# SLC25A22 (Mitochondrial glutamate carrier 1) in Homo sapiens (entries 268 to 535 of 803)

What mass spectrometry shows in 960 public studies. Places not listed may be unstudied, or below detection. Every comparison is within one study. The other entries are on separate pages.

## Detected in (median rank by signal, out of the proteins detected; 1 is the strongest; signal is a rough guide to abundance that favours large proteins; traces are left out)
- tumor  rank 2100 of 6200 (1 study)
- glioblastoma stem cells  rank 1500 of 2900 (2 studies, 790 to 2100)
- A549 cells (Homo sapiens with Influenza B virus)  rank 2000 of 5300 (1 study)
- kidney tubulointerstitium  rank 2200 of 6800 (1 study)
- Panc 10.05 cells  rank 2000 of 5500 (1 study)
- LUHMES cells  rank 1900 of 4700 (2 studies, 1800 to 1900)
- SNU-C5 cells (Homo sapiens with Escherichia coli)  rank 2600 of 9100 (1 study)
- 1BR3-hTERT cells  rank 2300 of 7400 (1 study)
- AML cells  rank 2100 of 6000 (3 studies, 1700 to 2900)
- retinal pigment epithelium  rank 2300 of 7100 (1 study)
- UPMD2 cells  rank 1500 of 3200 (1 study)
- HSC-6 cells  rank 1600 of 3200 (1 study)
- pluripotent stem cells  rank 2100 of 5600 (1 study)
- HBLAK cells  rank 1400 of 2400 (1 study)
- HFE145 cells  rank 1300 of 2400 (1 study)
- umbilical vein endothelial cells  rank 2100 of 5600 (4 studies, 560 to 4400)
- brain microvascular endothelial cells  rank 1900 of 4900 (5 studies, 1600 to 2200)
- astrocytes  rank 1900 of 4800 (2 studies, 1200 to 2600)
- MCF-7 cells  rank 2200 of 6500 (18 studies, middle half 1600 to 2700)
- HUVEC  rank 2400 of 7300 (4 studies, 1400 to 2800)
- kidney cortex  rank 1900 of 4600 (2 studies, 1800 to 2000)
- bile duct  rank 1900 of 4600 (1 study)
- HL-60 cells  rank 2100 of 5500 (4 studies, 1900 to 3500)
- differentiated neurons  rank 1600 of 3200 (1 study)
- glioblastoma primary cells  rank 1600 of 3200 (1 study)
- cancer-associated fibroblasts  rank 2300 of 6700 (2 studies, 1400 to 3200)
- OPM-2 cells  rank 2500 of 8100 (1 study)
- thoracic aorta  rank 2300 of 6800 (1 study)
- SK-MEL-147 cells  rank 2500 of 8000 (1 study)
- imBMEP-A cells  rank 1700 of 3500 (1 study)
- NB4 cells  rank 2200 of 6000 (1 study)
- HEK293T cells  rank 2100 of 5700 (35 studies, middle half 1800 to 2800)
- skin organoid epidermis  rank 2400 of 7100 (1 study)
- HSMM-C3 cells  rank 1800 of 4100 (1 study)
- SK-N-BE(2)-C cells  rank 1900 of 4700 (1 study)
- PC-3 and PC-3M cells  rank 1500 of 2600 (1 study)
- NALM-6 cells  rank 2600 of 8100 (1 study)
- WI-38 cells  rank 1400 of 2500 (1 study)
- MIA PaCa-2 cells  rank 2200 of 6100 (9 studies, middle half 2100 to 2900)
- Jurkat cells  rank 2300 of 6500 (12 studies, middle half 1900 to 2700)
- HEL92.1.7 cells  rank 2200 of 5800 (1 study)
- DU145 cells  rank 2200 of 6200 (2 studies, 2100 to 2400)
- T cells  rank 1800 of 4000 (5 studies, 1600 to 2700)
- MelJuSo cells  rank 2000 of 5000 (2 studies, 1400 to 2600)
- OE33 cells  rank 2100 of 5500 (1 study)
- A-498 cells  rank 2500 of 7400 (1 study)
- lung adenocarcinoma cells  rank 2400 of 7100 (2 studies, 1300 to 3500)
- keratinocytes  rank 1800 of 4000 (5 studies, 1700 to 2500)
- N/TERT keratinocytes  rank 2000 of 4700 (1 study)
- HEK293 cells  rank 2400 of 6800 (37 studies, middle half 1800 to 3200)
- pancreatic tumor  rank 2600 of 8200 (2 studies, 1700 to 3600)
- UT-7 cells  rank 2200 of 5900 (1 study)
- AGS cells  rank 2100 of 5300 (3 studies, 1900 to 2300)
- pancreatic cancer cells  rank 2300 of 6300 (3 studies, 420 to 4300)
- brainstem organoids  rank 1600 of 3000 (1 study)
- SK-HEP-1 cells  rank 1800 of 3600 (1 study)
- SET-2 cells  rank 2300 of 5900 (1 study)
- diffuse intrinsic pontine glioma cells  rank 1700 of 3300 (1 study)
- HUVEC-CS cells  rank 2300 of 5900 (1 study)
- embryoid bodies  rank 2500 of 7200 (1 study)
- SK-N-SH cells  rank 1700 of 3300 (1 study)
- intrahepatic cholangiocarcinoma cell lines  rank 1500 of 2700 (1 study)
- A549-hACE2 cells (Homo sapiens with Severe acute respiratory syndrome coronavirus 2)  rank 2400 of 6700 (1 study)
- A549-hACE2 cells  rank 2400 of 6700 (1 study)
- iPSC-derived astrocytes (Homo sapiens with JC polyomavirus)  rank 2600 of 7600 (1 study)
- trophectoderm-like cells  rank 2800 of 8600 (1 study)
- K562 cells  rank 2400 of 6200 (17 studies, middle half 2000 to 2600)
- bone marrow mesenchymal stem cells  rank 2200 of 5500 (2 studies, 2000 to 2400)
- MEL202 R625G-DEG cells  rank 2700 of 7900 (1 study)
- HFF-1 cells  rank 2200 of 5400 (3 studies, 1900 to 2400)
- bone marrow plasma cells  rank 2300 of 5900 (1 study)
- Caco-2 cells (Homo sapiens with Severe acute respiratory syndrome coronavirus 2)  rank 2200 of 5200 (3 studies, 2100 to 3600)
- articular chondrocytes  rank 2600 of 7200 (1 study)
- DAOY cells  rank 2300 of 5900 (2 studies, 1700 to 3000)
- U2OS cells  rank 2500 of 6700 (12 studies, middle half 2000 to 3400)
- Ishikawa cells  rank 2500 of 6800 (1 study)
- liver spheroids  rank 1900 of 3700 (2 studies, 980 to 2700)
- 293T cells  rank 2700 of 7600 (1 study)
- COR-L24 cells  rank 2800 of 8500 (1 study)
- EBC-1 cells  rank 2200 of 5000 (2 studies, 1900 to 2400)
- NCI-H1975 cells  rank 2700 of 7900 (1 study)
- Huh7 cells (Homo sapiens with Severe acute respiratory syndrome coronavirus 2)  rank 2700 of 7600 (1 study)
- OKF6/TERT1 cells  rank 2000 of 4100 (1 study)
- SW480 cells  rank 2600 of 7400 (6 studies, 930 to 3800)
- cancer cell lines  rank 2600 of 6900 (2 studies, 2200 to 2900)
- intestinal organoid monolayers (Homo sapiens with microbial community)  rank 2500 of 6300 (1 study)
- 293T cells (Homo sapiens with Severe acute respiratory syndrome coronavirus 2)  rank 2700 of 7600 (1 study)
- SK-OV-3 cells  rank 1900 of 3900 (2 studies, 1600 to 2200)
- ovarian tumor  rank 2600 of 7300 (3 studies, 2100 to 2800)
- interventricular septum  rank 2300 of 5400 (1 study)
- SW1710 cells  rank 1600 of 2500 (1 study)
- neuroepithelial stem cells  rank 1800 of 3200 (1 study)
- fibroblasts  rank 2600 of 6800 (5 studies, 1400 to 3200)
- skin fibroblasts  rank 2100 of 4500 (6 studies, 1600 to 2600)
- OCI-Ly1 cells  rank 2800 of 7900 (1 study)
- HMC3 cells  rank 2800 of 8100 (2 studies, 1600 to 4100)
- AsPC-1 cells  rank 2300 of 5300 (2 studies)
- SW1990 cells  rank 2700 of 7000 (1 study)
- WPMY-1 cells  rank 1800 of 3100 (1 study)
- OCI-AML3 cells  rank 2300 of 5100 (2 studies, 2100 to 2400)
- peripheral blood AML blasts  rank 2400 of 5500 (1 study)
- glioblastoma tumor  rank 1800 of 3100 (1 study)
- HAP1 cells  rank 2700 of 7100 (7 studies, 2300 to 3800)
- SNU-C5 cells  rank 2900 of 8000 (1 study)
- iPS cells  rank 2700 of 7100 (2 studies, 2400 to 3000)
- SK-N-SH cells (Homo sapiens with West Nile virus)  rank 1800 of 3200 (1 study)
- SK-MEL-28 cells  rank 2700 of 7000 (2 studies, 1600 to 3800)
- KM12 cells  rank 2600 of 6700 (1 study)
- LPS141 cells  rank 2600 of 6600 (1 study)
- HK-2 cells  rank 2200 of 4600 (2 studies, 1300 to 3000)
- melanoma  rank 2800 of 7300 (3 studies, 2300 to 4700)
- AML blasts  rank 2500 of 5800 (2 studies, 2100 to 2800)
- WM239A cells  rank 2700 of 7200 (1 study)
- peripheral blood mononuclear cells  rank 2500 of 5900 (3 studies, 2400 to 3400)
- BT-20 cells  rank 2900 of 8100 (1 study)
- iPSC-derived cardiomyocyte differentiation culture  rank 2100 of 4400 (1 study)
- T-REx-293 cells  rank 3100 of 8900 (1 study)
- A549 cells  rank 2600 of 6500 (22 studies, middle half 2200 to 3000)
- Mono-Mac-6 cells  rank 2500 of 6000 (1 study)
- C3A cells  rank 1900 of 3400 (1 study)
- VCaP cells  rank 2600 of 6300 (2 studies, 2000 to 3200)
- hTERT-BJ-5ta fibroblasts  rank 1600 of 2300 (1 study)
- frontal lobe  rank 1800 of 2900 (1 study)
- sperm  rank 2300 of 5000 (3 studies, 2100 to 2900)
- colon goblet cells  rank 2700 of 6800 (1 study)
- Flp-In T-REx 293 cells  rank 3000 of 8300 (1 study)
- heart  rank 2200 of 4200 (1 study)
- SK-N-SH cells (Homo sapiens with Japanese encephalitis virus)  rank 1900 of 3200 (1 study)
- jejunal enteroids  rank 2700 of 6700 (1 study)
- JeKo-1 cells  rank 2500 of 5500 (1 study)
- iPSC-derived endothelial cells  rank 2700 of 6700 (1 study)
- HBEC3-KT cells  rank 2300 of 4600 (1 study)
- transplanted colon organoids  rank 2300 of 4700 (1 study)
- cortical plate  rank 1700 of 2600 (1 study)
- HPNE cells  rank 2400 of 4900 (1 study)
- pleura  rank 2500 of 5500 (1 study)
- iPSC-derived macrophages  rank 2700 of 6400 (2 studies, 2600 to 2800)
- NCI-H292 cells  rank 2600 of 6000 (1 study)
- teratoma  rank 2000 of 3400 (1 study)
- HEK293A cells  rank 2200 of 4400 (1 study)
- NCI-H2030 cells  rank 2500 of 5600 (2 studies, 2000 to 3000)
- CuFi-5 cells  rank 2100 of 3700 (1 study)
- T47D cells  rank 2600 of 5700 (4 studies, 1700 to 4000)
- OCI cells  rank 1800 of 2900 (1 study)
- 451Lu cells  rank 2200 of 4000 (1 study)
- IMR-90 cells  rank 3000 of 7500 (1 study)
- foreskin fibroblasts  rank 2900 of 7200 (1 study)
- colon mucosa  rank 2400 of 4900 (1 study)
- exocrine pancreas parenchyma  rank 1700 of 2500 (1 study)
- SaOS-2 cells  rank 2500 of 5400 (2 studies, 2400 to 2600)
- MUTZ-3 cells  rank 2200 of 4200 (1 study)
- HEL cells  rank 2600 of 5500 (1 study)
- 1321N1 cells  rank 3600 of 11000 (1 study)
- fibroblasts (Homo sapiens with human cytomegalovirus)  rank 2800 of 6600 (1 study)
- colon cancer cells  rank 2700 of 6100 (1 study)
- breast  rank 2800 of 6600 (2 studies, 2500 to 3100)
- Huh7 xenograft tumor (Homo sapiens with Mus musculus)  rank 2300 of 4400 (1 study)
- HCT-15 cells  rank 2700 of 5900 (2 studies, 1100 to 4300)
- AMO-1 cells  rank 2500 of 5300 (1 study)
- MDA-MB-468 cells  rank 2700 of 6200 (4 studies, 1900 to 4600)
- A549 cells (Homo sapiens with Simian adenovirus Y25 with Severe acute respiratory syndrome coronavirus 2)  rank 2800 of 6400 (1 study)
- PLB-985 cells  rank 2700 of 5900 (1 study)
- lung tumor  rank 2700 of 5700 (4 studies, 2000 to 2900)
- Ramos cells  rank 2600 of 5500 (4 studies, 1900 to 2900)
- IGROV1 cells  rank 2600 of 5200 (1 study)
- astrocytes (Homo sapiens with Human immunodeficiency virus 1 with Severe acute respiratory syndrome coronavirus 2)  rank 2700 of 5600 (1 study)
- lung  rank 3300 of 8800 (3 studies, 2600 to 4700)
- SEM cells  rank 3200 of 8100 (1 study)
- CaOV3 cells  rank 2500 of 5000 (1 study)
- esophagus  rank 2700 of 5900 (2 studies, 2200 to 3300)
- GSC456 glioblastoma stem cells  rank 3000 of 7000 (1 study)
- patient-derived glioblastoma cells  rank 2300 of 4100 (1 study)
- THP-1 cells  rank 2800 of 5900 (12 studies, middle half 1700 to 3200)
- pancreatic ductal adenocarcinoma xenograft (Homo sapiens with Mus musculus)  rank 1900 of 2800 (1 study)
- NB1 cells  rank 3300 of 8300 (2 studies, 2900 to 3600)
- SKM-1 cells  rank 2800 of 6000 (1 study)
- QBI-293 cells  rank 3000 of 7000 (1 study)
- ovarian clear cell carcinoma cells  rank 2800 of 6100 (1 study)
- synovial fibroblasts  rank 2800 of 6000 (1 study)
- CD34+ hematopoietic stem/progenitor cells  rank 3100 of 7000 (1 study)
- cytotrophoblast progenitor cells  rank 2000 of 2900 (1 study)
- memory T cells  rank 2700 of 5500 (1 study)
- adrenal gland  rank 2900 of 6300 (3 studies, 2200 to 3100)
- MOLT-4 cells  rank 2900 of 6100 (1 study)
- placenta barrier model  rank 3100 of 7000 (1 study)
- hTERT RPE-1 cells  rank 3100 of 7100 (3 studies, 1700 to 4100)
- astrocytes (Homo sapiens with Severe acute respiratory syndrome coronavirus 2)  rank 2800 of 5600 (1 study)
- NCI-H1568 cells  rank 3100 of 7200 (1 study)
- K029A cells  rank 3000 of 6600 (1 study)
- MDA-MB-415 cells  rank 2400 of 4000 (1 study)
- HFFF-TERT fibroblasts (Homo sapiens with Vaccinia virus)  rank 3100 of 6900 (2 studies, 2600 to 3600)
- macrophages  rank 2200 of 3600 (2 studies, 1800 to 2700)
- iPSC-derived retinal pigment epithelium  rank 3300 of 7600 (1 study)
- endothelial cells  rank 2500 of 4300 (1 study)
- GP2d cells  rank 3100 of 6700 (1 study)
- OCI-AML5 cells  rank 2900 of 5900 (1 study)
- 3D bone model  rank 2200 of 3300 (1 study)
- nasal mucosa  rank 2400 of 4000 (1 study)
- induced hepatocytes  rank 2900 of 5900 (1 study)
- HFFF-TERT fibroblasts  rank 3100 of 6900 (2 studies, 2800 to 3500)
- naive pluripotent stem cells  rank 2500 of 4300 (1 study)
- skin  rank 2800 of 5200 (3 studies, 2200 to 3700)
- CD4+CCR6+ T cells  rank 2700 of 5000 (1 study)
- fibroblasts (Homo sapiens with Murine respirovirus)  rank 3300 of 7300 (1 study)
- colon organoids  rank 3300 of 7500 (1 study)
- OVCAR-8 cells  rank 3000 of 6000 (1 study)
- HFFF2 cells  rank 3100 of 6700 (1 study)
- U1 cells (Homo sapiens with Human immunodeficiency virus 1)  rank 3100 of 6400 (1 study)
- MM.1S cells  rank 3000 of 5900 (7 studies, 1900 to 3400)
- NIH:OVCAR-3 cells  rank 2700 of 4900 (1 study)
- coronary artery endothelial cells  rank 2700 of 4800 (2 studies, 2400 to 3000)
- RPE1 cells  rank 2600 of 4600 (3 studies, 2100 to 3200)
- urothelial tumoroids  rank 2400 of 3800 (1 study)
- RERF-LC-KJ cells  rank 2200 of 3300 (1 study)
- OCI-AML2 cells  rank 3000 of 6100 (1 study)
- mobilized peripheral blood CD34+ cells  rank 3500 of 8300 (1 study)
- Ewing sarcoma cells  rank 3300 of 7300 (1 study)
- urothelial cells (Homo sapiens with BK polyomavirus)  rank 3400 of 7500 (1 study)
- BJ-5ta cells  rank 3100 of 6400 (1 study)
- urothelial tumor cells  rank 2400 of 3700 (1 study)
- bronchoalveolar lavage fluid  rank 2700 of 4600 (1 study)
- U937 cells  rank 3100 of 6100 (4 studies, 2800 to 3500)
- SD-1 cells  rank 3000 of 5700 (1 study)
- A431/CCKBR cells  rank 2400 of 3500 (1 study)
- BT-549 cells  rank 3300 of 7000 (3 studies, 1800 to 3600)
- HFFF2 cells (Homo sapiens with Human betaherpesvirus 5)  rank 3300 of 6800 (1 study)
- MM6 cells  rank 3100 of 5900 (1 study)
- ML-2 cells  rank 3100 of 5800 (1 study)
- A549 cells (Homo sapiens with Human adenovirus C serotype 5)  rank 3000 of 5600 (1 study)
- iPSC-derived cardiomyocytes  rank 3200 of 6400 (4 studies, 1900 to 3500)
- coronary artery smooth muscle cells  rank 2500 of 3700 (2 studies, 2300 to 2700)
- pancreatic duct-like organoids  rank 2900 of 5200 (2 studies, 2700 to 3200)
- HFFF-TERT fibroblasts (Homo sapiens with human cytomegalovirus)  rank 3500 of 7300 (1 study)
- H9 embryonic stem cells  rank 2800 of 4600 (1 study)
- urothelial cells  rank 3600 of 7500 (1 study)
- PNT1A cells  rank 3000 of 5300 (1 study)
- stem cell-derived cerebral organoids  rank 3100 of 5600 (1 study)
- patient-derived tumoroids  rank 3400 of 6600 (1 study)
- ARPE-19 cells  rank 3800 of 8300 (1 study)
- stem cell-derived cardiomyocyte aggregates  rank 2600 of 4000 (1 study)
- leukemic stem/progenitor cells  rank 3700 of 7800 (1 study)
- KGN cells  rank 2700 of 4100 (1 study)
- bone marrow mesenchymal stromal cells  rank 2900 of 4800 (2 studies, 2400 to 3400)
- MRC-5 cells (Homo sapiens with Simian adenovirus Y25 with Severe acute respiratory syndrome coronavirus 2)  rank 3200 of 5900 (1 study)
- HFFF-TERT fibroblasts (Homo sapiens with Human betaherpesvirus 5)  rank 3700 of 7800 (1 study)
- cardiac organoids  rank 2600 of 3900 (1 study)
- jejunal mucosa  rank 3400 of 6400 (1 study)
- LX-2 cells  rank 3600 of 7300 (2 studies, 2800 to 4400)
- PL-21 cells  rank 3200 of 5700 (1 study)
- SIG-M5 cells  rank 3200 of 5800 (1 study)
- ES-2 cells  rank 2900 of 4800 (1 study)
- choroid plexus organoids  rank 3400 of 6300 (1 study)
- MRC-5 cells  rank 3300 of 5900 (1 study)
- neuroblastoma cells  rank 2700 of 3800 (1 study)
- intracellular in epithelial cells (Pseudomonas aeruginosa with Homo sapiens)  rank 2800 of 4200 (1 study)
- SCaBER cells  rank 3200 of 5400 (1 study)
- LM3 cells  rank 3200 of 5300 (1 study)
- kidney organoids  rank 2800 of 4200 (1 study)
- renal proximal tubular epithelial cells (Homo sapiens with BK polyomavirus)  rank 3800 of 7500 (1 study)
- A549-ACE2 cells (Homo sapiens with Severe acute respiratory syndrome coronavirus 2)  rank 3300 of 5700 (3 studies, 3200 to 4200)
- HCC1937 cells  rank 2800 of 4100 (1 study)
- renal proximal tubular epithelial cells  rank 3800 of 7500 (1 study)
- granulosa cells  rank 3000 of 4600 (3 studies, 1700 to 3500)
- cultured breast cell line  rank 3700 of 6900 (1 study)
- bronchial epithelial cells  rank 3200 of 5500 (1 study)
- EOL-1 cells  rank 3400 of 5900 (1 study)
- SK-N-SH cells (Homo sapiens with Severe acute respiratory syndrome coronavirus 2)  rank 3000 of 4600 (1 study)
- Huh7 cells (Homo sapiens with MERS coronavirus)  rank 3700 of 6900 (1 study)